Title: LOC100775954 (PB1 domain-containing protein), Glycine max

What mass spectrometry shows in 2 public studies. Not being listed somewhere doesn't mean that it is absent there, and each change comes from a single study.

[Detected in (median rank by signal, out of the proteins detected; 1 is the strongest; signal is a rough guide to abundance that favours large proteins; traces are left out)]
* root [#3300 of 5500 (1 study)]
* leaf [#4500 of 7200 (1 study)]

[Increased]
* roots including hypocotyl of 4-day-old soybean seedlings, cultivar Enrei; flooding (2 days) vs non-flooded, in wild type: 1.6× (n=3)